## Proteins of wild-type BXH6 rat liver (1 to 393 of 3541)

Whole liver was taken from wild-type rats of the BXH6 strain, a recombinant inbred line derived from spontaneously hypertensive (SHR) and Brown Norway (BN-Lx) progenitors. These animals are the controls for a spontaneous nonsense mutation in Tuft1 (tuftelin 1) that was found in the same strain and linked to leaner rats with altered glucose and lipid metabolism. Tissue was pulverized, digested with trypsin and analysed by label-free mass spectrometry.

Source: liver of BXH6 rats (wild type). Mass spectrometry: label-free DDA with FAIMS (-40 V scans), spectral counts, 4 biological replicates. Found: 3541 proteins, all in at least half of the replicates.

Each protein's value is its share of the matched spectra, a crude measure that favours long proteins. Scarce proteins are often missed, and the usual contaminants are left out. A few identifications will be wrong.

Cps1: 15000 ppm; Hbb: 7100 ppm; Alb: 5600 ppm; Hspd1: 3900 ppm; Hba1: 3800 ppm; Atp5f1a: 3500 ppm; Glud1: 3400 ppm; Actg1: 3400 ppm; Myh9: 3300 ppm; Gstm1: 3300 ppm; Krt8: 3100 ppm; Hmgcs2: 3000 ppm; Plec: 2800 ppm; Sptan1: 2700 ppm; Rgn: 2700 ppm; Hspa8: 2600 ppm; Bhmt: 2600 ppm; Atp5f1b: 2500 ppm; Aldob: 2500 ppm; Gstm2: 2500 ppm; Fasn: 2400 ppm; Sult2a6: 2400 ppm; Ass1: 2300 ppm.
Gsta1: 2300 ppm; Dync1h1: 2300 ppm; Cat: 2300 ppm; Sptbn1: 2300 ppm; Tln1: 2200 ppm; Hspa5: 2100 ppm; Ppia: 2000 ppm; Fabp1: 2000 ppm; Apob: 2000 ppm; Otc: 2000 ppm; Acaa2: 2000 ppm; C3: 1900 ppm; Cltc: 1900 ppm; Tf: 1900 ppm; H4c2: 1900 ppm; Acsl1: 1900 ppm; Hsp90aa1: 1900 ppm; Aldh1l1: 1900 ppm; Eef2: 1900 ppm; Ldha: 1900 ppm; Hsp90b1: 1900 ppm; Actn4: 1800 ppm; Ca3: 1800 ppm.
Eno1: 1800 ppm; Krt18: 1800 ppm; Selenbp1: 1700 ppm; Mttp: 1700 ppm; Ahcy: 1700 ppm; Lrp1: 1700 ppm; Flnb: 1700 ppm; Tubb5: 1600 ppm; Aldh2: 1600 ppm; Bdh1: 1600 ppm; Gcn1: 1600 ppm; Rrbp1: 1600 ppm; Iqgap2: 1500 ppm; Pdia3: 1500 ppm; A1i3: 1500 ppm; Mthfd1: 1500 ppm; P4hb: 1500 ppm; Eppk1: 1500 ppm; Hdlbp: 1400 ppm; Slc25a5: 1400 ppm; Agxt2: 1400 ppm; Sptbn2: 1400 ppm; RGD1565810_predicted: 1400 ppm.
Ndufs1: 1400 ppm; Ephx1: 1400 ppm; Hadha: 1300 ppm; Asl: 1300 ppm; Mdh2: 1300 ppm; Got2: 1300 ppm; Aldh9a1: 1300 ppm; Acadl: 1300 ppm; Acly: 1300 ppm; Snd1: 1300 ppm; Cth: 1300 ppm; Ak2: 1300 ppm; Flna: 1300 ppm; Hpd: 1300 ppm; Gapdh: 1300 ppm; Baat: 1300 ppm; rCG_33456: 1300 ppm; Hsd17b4: 1200 ppm; Dsp: 1200 ppm; Ywhaz: 1200 ppm; Pdia4: 1200 ppm; Hsp90ab1: 1200 ppm; Pc: 1200 ppm.
Fah: 1200 ppm; Sult1b1: 1200 ppm; Sord: 1200 ppm; Eprs1: 1200 ppm; Hspa9: 1200 ppm; Gstk1: 1200 ppm; Aldh6a1: 1200 ppm; Fn1: 1100 ppm; Agl: 1100 ppm; Aox1: 1100 ppm; Arg1: 1100 ppm; Fbp1: 1100 ppm; Vwa8: 1100 ppm; Nit2: 1100 ppm; Ehhadh: 1100 ppm; Idh1: 1100 ppm; Lrpprc: 1100 ppm; Rida: 1100 ppm; Atp1a1: 1100 ppm; Lap3: 1100 ppm; Hspg2: 1100 ppm; Cand1: 1100 ppm; Mia3: 1100 ppm.
Ftcd: 1100 ppm; Tuba1c: 1000 ppm; Slc25a13: 1000 ppm; Mgst1: 1000 ppm; Cp: 1000 ppm; Gulo: 1000 ppm; Scp2: 1000 ppm; Copa: 1000 ppm; Cyp2a1: 1000 ppm; Prpf8: 1000 ppm; Vcp: 1000 ppm; Pygl: 1000 ppm; A1m: 1000 ppm; Uroc1: 1000 ppm; Cyp2d1: 990 ppm; Eif3a: 990 ppm; Eif4a1: 990 ppm; Eef1d: 980 ppm; Sardh: 980 ppm; Pgm1: 980 ppm; Liver carboxylesterase B-1 (Q63010): 970 ppm; Vars1: 970 ppm; Acaca: 970 ppm.
Pfn1: 970 ppm; Vcl: 970 ppm; Aldh8a1: 960 ppm; Acat1: 960 ppm; Ubr4: 950 ppm; Cct7: 950 ppm; Cyp2b3: 940 ppm; Aco2: 940 ppm; Eef1a1: 940 ppm; Hmgcs1: 940 ppm; Csad: 930 ppm; Ctnna1: 920 ppm; Vim: 920 ppm; Cox5b: 910 ppm; Ywhae: 910 ppm; Ap2a1: 910 ppm; Rdx: 910 ppm; Acsm5: 910 ppm; Idh2: 900 ppm; Immt: 890 ppm; Hsd11b1: 890 ppm; Snrnp200: 890 ppm; Fmo1: 890 ppm.
Aars1: 880 ppm; Uggt1: 870 ppm; Cluh: 870 ppm; Ddx5: 870 ppm; Gpd1: 870 ppm; Hnrnpa2b1: 860 ppm; Dpp4: 860 ppm; Cyp27a1: 860 ppm; Dmgdh: 860 ppm; Hadh: 860 ppm; Hsph1: 860 ppm; Fkbp4: 860 ppm; Aass: 850 ppm; Tpi1: 840 ppm; Etfa: 840 ppm; Col6a3: 840 ppm; Uox: 840 ppm; Lmna: 840 ppm; Acad11: 830 ppm; Glul: 830 ppm; Pck1: 830 ppm; Myo1b: 830 ppm; Acadvl: 820 ppm.
Sec31a: 820 ppm; Pnp: 820 ppm; Hgd: 820 ppm; Aldh7a1: 820 ppm; Acox1: 820 ppm; Ces1d: 820 ppm; Atp5f1c: 820 ppm; Pgk1: 820 ppm; Cgn: 820 ppm; Por: 810 ppm; Aldh1a1: 810 ppm; Tkfc: 810 ppm; Acsm1: 810 ppm; Cyp3a2: 810 ppm; Psmd3: 800 ppm; Serpina1: 800 ppm; Ddt: 800 ppm; Eif4g1: 800 ppm; Acsf2: 800 ppm; Xdh: 800 ppm; Hspa4: 800 ppm; Abat: 800 ppm; Mccc2: 790 ppm.
Acox2: 790 ppm; Acads: 790 ppm; Pecr: 790 ppm; Ogdh: 790 ppm; Sult2a1: 780 ppm; Stip1: 780 ppm; LOC100911718: 780 ppm; Upb1: 780 ppm; Dpyd: 780 ppm; Rdh7: 780 ppm; Echs1: 780 ppm; Macf1: 770 ppm; Calr: 770 ppm; Suclg2: 770 ppm; Aldh1l2: 760 ppm; Slc27a2: 760 ppm; Ugt2b17: 760 ppm; Atp2a2: 760 ppm; Nnt: 760 ppm; Lss: 760 ppm; Rps4x: 750 ppm; Mylk: 750 ppm; Akr1c9: 750 ppm.
Psmd6: 750 ppm; Erap1: 750 ppm; Sdha: 750 ppm; Acox3: 750 ppm; Lonp1: 740 ppm; Hsd17b10: 740 ppm; Tpr: 740 ppm; Rnf213: 740 ppm; Ddx3y: 740 ppm; Cct5: 740 ppm; Cpox: 740 ppm; Adh1: 730 ppm; Mat1a: 730 ppm; Kif13b: 730 ppm; Suclg1: 730 ppm; Tcp1: 730 ppm; Cct3: 730 ppm; Pls3: 720 ppm; Hyou1: 720 ppm; Qdpr: 720 ppm; Prdx1: 720 ppm; Clpx: 720 ppm; Rpl5: 720 ppm.
Rpl4: 720 ppm; Pgd: 720 ppm; Iqgap1: 710 ppm; Alad: 710 ppm; Cyp2e1: 710 ppm; Pah: 710 ppm; Psme1: 710 ppm; Pabpc1: 710 ppm; Hadhb: 710 ppm; Uba1: 700 ppm; Lta4h: 700 ppm; Etfdh: 700 ppm; Copb2: 700 ppm; Cyp17a1: 700 ppm; Mrc1: 690 ppm; Rbp1: 690 ppm; Hal: 690 ppm; Rig1: 690 ppm; Gdi2: 690 ppm; Akr1d1: 690 ppm; Rtcb: 680 ppm; Cct8: 680 ppm; Cyp2c23: 680 ppm.
Upf1: 680 ppm; Ganab: 680 ppm; Rpl10a: 670 ppm; Vdac1: 670 ppm; Fdft1: 670 ppm; Aifm1: 670 ppm; Atp5pd: 670 ppm; Adk: 670 ppm; Acad10: 670 ppm; Tufm: 670 ppm; Skic3: 660 ppm; Pebp1: 660 ppm; Oplah: 660 ppm; Ranbp2: 660 ppm; C4: 660 ppm; Rars1: 660 ppm; Ddost: 660 ppm; Pdcd6ip: 660 ppm; Tars1: 660 ppm; Papss2: 660 ppm; Aldh4a1: 650 ppm; Ptpn6: 650 ppm; Shmt1: 650 ppm.
Sacm1l: 650 ppm; Sult1a1: 650 ppm; Ctnnb1: 650 ppm; Atp5pb: 650 ppm; Etfb: 650 ppm; Vps35: 650 ppm; Abcc2: 650 ppm; Aco1: 650 ppm; Usp9x: 650 ppm; Rpn2: 650 ppm; rCG_30479: 640 ppm; Myo18a: 640 ppm; Nadk2: 640 ppm; Dhx9: 640 ppm; Gbe1: 640 ppm; Afm: 630 ppm; Ap2a2: 630 ppm; Plg: 630 ppm; Ehd3: 630 ppm; Trap1: 630 ppm; Pcca: 630 ppm; Cct2: 620 ppm; Psmd11: 620 ppm.
Gfm1: 620 ppm; Stat1: 620 ppm; Dnm1l: 620 ppm; Canx: 620 ppm; Diaph1: 610 ppm; Arcn1: 610 ppm; Gne: 610 ppm; Oat: 610 ppm; Mybbp1a: 610 ppm; Chdh: 610 ppm; Ppa2: 610 ppm; Ugp2: 610 ppm; Kars1: 610 ppm; Bckdha: 610 ppm; Nampt: 610 ppm; Gldc: 610 ppm; Ndufv1: 610 ppm; Opa1: 610 ppm; Copg1: 610 ppm; Ctnnd1: 600 ppm; Mvp: 600 ppm; Acad9: 600 ppm; Acss3: 600 ppm.
Apoa1: 600 ppm; Spta1: 600 ppm; Decr1: 600 ppm; Nsdhl: 590 ppm; Dcxr: 590 ppm; Psmc5: 590 ppm; Ddx1: 590 ppm; Hao1: 590 ppm; Cyp2d26: 590 ppm; Hnrnpm: 590 ppm; Rps2: 590 ppm; Retsat: 590 ppm; Cul4a: 580 ppm; Dpysl2: 580 ppm; Dpys: 580 ppm; Letm1: 580 ppm; Dars1: 580 ppm; Tgm2: 580 ppm; Gda: 580 ppm; Pdha1: 580 ppm; Maob: 580 ppm; Ap2b1: 570 ppm; Acsl5: 570 ppm.
Ivd: 570 ppm; Fh: 570 ppm; Serpina3k: 570 ppm; Phyh: 570 ppm; Comt: 570 ppm; Sar1b: 570 ppm; Cpt1a: 570 ppm; Egfr: 570 ppm; Xpo1: 570 ppm; Myh10: 560 ppm; Eef1g: 560 ppm; Ppp2r1a: 560 ppm; Gstz1: 560 ppm; Cyp1a2: 560 ppm; Cct4: 560 ppm; Tpp2: 560 ppm; Matr3: 560 ppm; Arf1: 560 ppm; Dnm2: 560 ppm; Cul2: 560 ppm; Atic: 560 ppm; Mpst: 560 ppm; Cse1l: 560 ppm.
Fabp7: 550 ppm; As3mt: 550 ppm.

The mitochondrial urea-cycle enzyme carbamoyl-phosphate synthase 1 leads the list, with ornithine transcarbamylase and argininosuccinate synthase, albumin, betaine-homocysteine methyltransferase and several glutathione S-transferases also near the top, as expected for hepatocytes. Hemoglobin chains rank high because the liver holds much blood. Amounts are based on spectral counts, which favour very large proteins such as plectin, myosin-9, spectrin and dynein heavy chain, so these may appear higher than their molar abundance.